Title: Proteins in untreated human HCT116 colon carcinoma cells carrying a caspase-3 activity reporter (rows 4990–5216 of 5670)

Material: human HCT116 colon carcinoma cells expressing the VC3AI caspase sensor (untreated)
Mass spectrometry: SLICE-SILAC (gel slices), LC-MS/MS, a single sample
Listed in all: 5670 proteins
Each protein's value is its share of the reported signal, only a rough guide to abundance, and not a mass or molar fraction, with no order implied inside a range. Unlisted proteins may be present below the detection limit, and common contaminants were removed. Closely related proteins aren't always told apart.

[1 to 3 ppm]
Acetoacetyl-CoA synthetase (AACS)
Kynurenine/alpha-aminoadipate aminotransferase, mitochondrial (AADAT)
Alpha- and gamma-adaptin-binding protein p34 (AAGAB)
ATP-binding cassette sub-family B member 6 (ABCB6)
3-ketoacyl-CoA thiolase, mitochondrial (ACAA2)
Isobutyryl-CoA dehydrogenase, mitochondrial (ACAD8)
Actin-related protein 6 (ACTR6)
Actin filament-associated protein 1 (AFAP1)
Aftiphilin (AFTPH)
1-acyl-sn-glycerol-3-phosphate acyltransferase alpha (AGPAT1)
Ankyrin repeat domain-containing protein 22 (ANKRD22)
Ankyrin repeat domain-containing protein 27 (ANKRD27)
AP-1 complex-associated regulatory protein (AP1AR)
DNA dC->dU-editing enzyme APOBEC-3F (APOBEC3F)
Rho GTPase-activating protein 21 (ARHGAP21)
ARL14 effector protein (ARL14EP)
Histone-lysine N-methyltransferase ASH1L (ASH1L)
Autophagy-related protein 13 (ATG13)
Polyamine-transporting ATPase 13A3 (ATP13A3)
Protein BANP (BANP)
2-oxoisovalerate dehydrogenase subunit alpha, mitochondrial (BCKDHA)
Bcl-2-like protein 2 (BCL2L2)
Biogenesis of lysosome-related organelles complex 1 subunit 4 (BLOC1S4)
BLOC-1-related complex subunit 6 (BORCS6)
UPF0711 protein C18orf21 (C18orf21)
Uncharacterized protein C19orf47 (C19orf47)
Calcium/calmodulin-dependent protein kinase type IV (CAMK4)
Caspase-9 (CASP9)
Carbonyl reductase [NADPH] 3 (CBR3)
Cyclin-T2 (CCNT2)
CD276 antigen (CD276)
Tumor necrosis factor receptor superfamily member 5 (CD40)
Anaphase-promoting complex subunit CDC26 (CDC26)
Sororin (CDCA5)
Cadherin-3 (CDH3)
CCAAT/enhancer-binding protein beta (CEBPB)
Centrosomal protein of 78 kDa (CEP78)
Choline dehydrogenase, mitochondrial (CHDH)
Charged multivesicular body protein 4c (CHMP4C)
CDGSH iron-sulfur domain-containing protein 3, mitochondrial (CISD3)
Dual specificity protein kinase CLK4 (CLK4/CLK1)
C-Maf-inducing protein (CMIP)
CCR4-NOT transcription complex subunit 6 (CNOT6)
COMM domain-containing protein 10 (COMMD10)
COMM domain-containing protein 3 (COMMD3)
Casein kinase I isoform gamma-1 (CSNK1G1)
Cystatin-C (CST3)
Cytochrome P450 20A1 (CYP20A1)
Putative ATP-dependent DNA helicase DDX11-like protein 8 (DDX11L8/DDX11)
Probable ATP-dependent RNA helicase DDX59 (DDX59)
DNA fragmentation factor subunit beta (DFFB)
Disco-interacting protein 2 homolog A (DIP2A/DIP2C)
GTP-binding protein Di-Ras1 (DIRAS1)
Diphthine methyltransferase (DPH7)
tRNA-uridine aminocarboxypropyltransferase 1 (DTWD1)
Dymeclin (DYM)
Epidermal growth factor-like protein 7 (EGFL7)
Very long chain fatty acid elongase 1 (ELOVL1)
Band 4.1-like protein 5 (EPB41L5)
DNA excision repair protein ERCC-1 (ERCC1)
DNA repair endonuclease XPF (ERCC4)
Glutamate-rich protein 5 (ERICH5)
Fatty acid desaturase 3 (FADS3)
Protein FAM118B (FAM118B)
Protein FAM204A (FAM204A)
Protein FAM83G (FAM83G)
F-box only protein 21 (FBXO21)
Formin-binding protein 1 (FNBP1)
Forkhead box protein O3 (FOXO3)
UAP56-interacting factor (FYTTD1)
N-acetylgalactosamine kinase (GALK2)
Polypeptide N-acetylgalactosaminyltransferase 6 (GALNT6)
Guanine nucleotide-binding protein subunit beta-like protein 1 (GNB1L)
CRAL-TRIO domain-containing protein (H7C417)
HAUS augmin-like complex subunit 2 (HAUS2)
HAUS augmin-like complex subunit 7 (HAUS7)
Methyltransferase HEMK2 (HEMK2)
BLOC-2 complex member HPS5 (HPS5)
Intercellular adhesion molecule 1 (ICAM1)
Little elongation complex subunit 2 (ICE2)
Interferon-induced helicase C domain-containing protein 1 (IFIH1)
Interferon-induced protein with tetratricopeptide repeats 3 (IFIT3)
SOSS complex subunit C (INIP)
INO80 complex subunit C (INO80C)
Interferon regulatory factor 3 (IRF3)
Kelch repeat and BTB domain-containing protein 6 (KBTBD6)
Lysine-specific demethylase 3A (KDM3A)
KH homology domain-containing protein 4 (KHDC4)
Uncharacterized protein KIAA0930 (KIAA0930)
Kinesin-like protein KIF20A (KIF20A)
Serine beta-lactamase-like protein LACTB, mitochondrial (LACTB)
EKC/KEOPS complex subunit LAGE3 (LAGE3)
Laminin subunit beta-2 (LAMB2)
Laminin subunit beta-3 (LAMB3)
Lon protease homolog 2, peroxisomal (LONP2)
Lysophospholipid acyltransferase LPCAT4 (LPCAT4)
Leucine-zipper-like transcriptional regulator 1 (LZTR1)
Microtubule-associated protein 2 (MAP2)
Mitogen-activated protein kinase kinase kinase 7 (MAP3K7)
tRNA N(3)-cytidine methyltransferase METTL8, mitochondrial (METTL8)
Ubiquitin carboxyl-terminal hydrolase MINDY-3 (MINDY3)
Misshapen-like kinase 1 (MINK1)
Molybdenum cofactor sulfurase (MOCOS)
Myelin protein zero-like protein 1 (MPZL1)
Melanoregulin (MREG)
Magnesium transporter MRS2 homolog, mitochondrial (MRS2)
Methionine-R-sulfoxide reductase B2, mitochondrial (MSRB2)
Methenyltetrahydrofolate synthase domain-containing protein (MTHFSD)
Translation initiation factor IF-3, mitochondrial (MTIF3)
Phosphatidylinositol-3,5-bisphosphate 3-phosphatase MTMR3 (MTMR3)
5-taurinomethyluridine-[tRNA] synthase subunit MTO1, mitochondrial (MTO1)
Mitochondrial ubiquitin ligase activator of NFKB 1 (MUL1)
NEDD4-binding protein 1 (N4BP1)
Glutamine-dependent NAD(+) synthetase (NADSYN1)
N-acylneuraminate-9-phosphatase (NANP)
Alpha/beta-tubulin-N-acetyltransferase 9 (NAT9)
NEDD4 family-interacting protein 1 (NDFIP1)
NADH dehydrogenase (ubiquinone) complex I, assembly factor 6 (NDUFAF6)
NADH dehydrogenase [ubiquinone] 1 alpha subcomplex assembly factor 8 (NDUFAF8)
Endonuclease 8-like 2 (NEIL2)
NF-kappa-B inhibitor beta (NFKBIB)
Nischarin (NISCH)
NF-kappa-B inhibitor-interacting Ras-like protein 1 (NKIRAS1)
NF-kappa-B inhibitor-interacting Ras-like protein 2 (NKIRAS2)
NLR family member X1 (NLRX1)
N-myc-interactor (NMI)
NPC intracellular cholesterol transporter 1 (NPC1)
Non-structural maintenance of chromosomes element 1 homolog (NSMCE1)
ORM1-like protein 3 (ORMDL3)
Oxysterol-binding protein-related protein 10 (OSBPL10)
Oxidoreductase-like domain-containing protein 1 (OXLD1)
Platelet-activating factor acetylhydrolase 2, cytoplasmic (PAFAH2)
Serine/threonine-protein kinase PAK 6 (PAK6)
Poly(A) polymerase gamma (PAPOLG)
Partitioning defective 3 homolog (PARD3)
PCNA-associated factor (PCLAF)
Myomegalin (PDE4DIP)
Phosphorylase b kinase gamma catalytic chain, liver/testis isoform (PHKG2)
Type 2 phosphatidylinositol 4,5-bisphosphate 4-phosphatase (PIP4P2)
Cytoplasmic phosphatidylinositol transfer protein 1 (PITPNC1)
Platelet-activating factor acetylhydrolase (PLA2G7)
Pancreatic progenitor cell differentiation and proliferation factor (PPDPF)
Protein phosphatase 1D (PPM1D)
Protein phosphatase 1 regulatory subunit 16A (PPP1R16A)
cAMP-dependent protein kinase catalytic subunit alpha (PRKACA)
Major prion protein (PRNP)
Pre-mRNA-splicing factor 18 (PRPF18)
Exopolyphosphatase PRUNE1 (PRUNE1)
Pseudouridylate synthase PUS7L (PUS7L)
Glutamine and serine-rich protein 1 (QSER1)
Ras-related protein Rab-20 (RAB20)
Ras-related protein Rab-3B (RAB3B)
Rab-like protein 2B (RABL2B/RABL2A)
Cell cycle checkpoint protein RAD1 (RAD1)
DNA repair protein RAD51 homolog 1 (RAD51)
Ral GTPase-activating protein subunit alpha-1 (RALGAPA1)
Ran guanine nucleotide release factor (RANGRF)
Ribonucleoprotein PTB-binding 2 (RAVER2)
RNA-binding protein 38 (RBM38/RBM24)
RING finger and CHY zinc finger domain-containing protein 1 (RCHY1)
RELT-like protein 1 (RELL1)
Rho-related GTP-binding protein RhoD (RHOD)
RILP-like protein 1 (RILPL1)
RUS family member 1 (RUSF1)
SAC3 domain-containing protein 1 (SAC3D1)
Protein Smaug homolog 2 (SAMD4B)
Selenoprotein K (SELENOK)
Histone-lysine N-methyltransferase SETDB1 (SETDB1)
Paired amphipathic helix protein Sin3b (SIN3B)
Signal-induced proliferation-associated 1-like protein 1 (SIPA1L1)
Mitochondrial outer membrane protein SLC25A46 (SLC25A46)
Zinc transporter ZIP6 (SLC39A6)
SWI/SNF-related matrix-associated actin-dependent regulator of chromatin subfamily A-like protein 1 (SMARCAL1)
SWI/SNF-related matrix-associated actin-dependent regulator of chromatin subfamily D member 1 (SMARCD1)
Nonsense-mediated mRNA decay factor SMG5 (SMG5)
Small integral membrane protein 13 (SMIM13)
Small integral membrane protein 26 (SMIM26)
Small integral membrane protein 7 (SMIM7)
N-lysine methyltransferase SMYD2 (SMYD2)
Ankyrin repeat domain-containing protein SOWAHC (SOWAHC)
Sperm-associated antigen 5 (SPAG5)
Kinetochore protein Spc24 (SPC24)
StAR-related lipid transfer protein 7, mitochondrial (STARD7)
Signal transducer and activator of transcription 6 (STAT6)
Syntaxin-16 (STX16)
Small VCP/p97-interacting protein (SVIP)
Pre-mRNA-splicing factor SYF2 (SYF2)
E3 ubiquitin-protein ligase synoviolin (SYVN1)
TGF-beta-activated kinase 1 and MAP3K7-binding protein 2 (TAB2)
Tumor-associated calcium signal transducer 2 (TACSTD2)
Serine/threonine-protein kinase TAO2 (TAOK2)
Tax1-binding protein 1 (TAX1BP1)
Acyl-coenzyme A thioesterase THEM4 (THEM4)
Metalloproteinase inhibitor 1 (TIMP1)
Transmembrane protein 177 (TMEM177)
Transmembrane protein 222 (TMEM222)
Trimeric intracellular cation channel type B (TMEM38B)
Transmembrane protein 59 (TMEM59)
Tumor necrosis factor alpha-induced protein 8-like protein 1 (TNFAIP8L1)
Apoptosis-stimulating of p53 protein 2 (TP53BP2)
Tubulin polymerization-promoting protein (TPPP)
Three-prime repair exonuclease 1 (TREX1)
Gamma-tubulin complex component 5 (TUBGCP5)
Thioredoxin-like protein 4B (TXNL4B)
tRNA wybutosine-synthesizing protein 3 homolog (TYW3)
Ubiquitin-associated domain-containing protein 1 (UBAC1)
Ubiquitin-associated and SH3 domain-containing protein B (UBASH3B)
NEDD8-conjugating enzyme UBE2F (UBE2F)
Ubiquitin-conjugating enzyme E2 J1 (UBE2J1)
E3 ubiquitin-protein ligase UBR3 (UBR3)
UDP-glucose:glycoprotein glucosyltransferase 2 (UGGT2)
Protein unc-13 homolog B (UNC13B)
Uracil-DNA glycosylase (UNG)
Ubiquitin carboxyl-terminal hydrolase 16 (USP16)
Ubiquitin carboxyl-terminal hydrolase 46 (USP46)
Versican core protein (VCAN)
Integrator complex assembly factor WDR73 (WDR73)
WAS/WASL-interacting protein family member 2 (WIPF2)
Zinc finger and BTB domain-containing protein 21 (ZBTB21)
Zinc finger CCCH-type antiviral protein 1-like (ZC3HAV1L)
Protein zer-1 homolog (ZER1)
Zinc finger protein with KRAB and SCAN domains 1 (ZKSCAN1)
Zinc finger protein 346 (ZNF346)
Zinc finger protein 384 (ZNF384)
Zinc finger protein 768 (ZNF768)
Zinc finger HIT domain-containing protein 2 (ZNHIT2)
Protein zyg-11 homolog B (ZYG11B)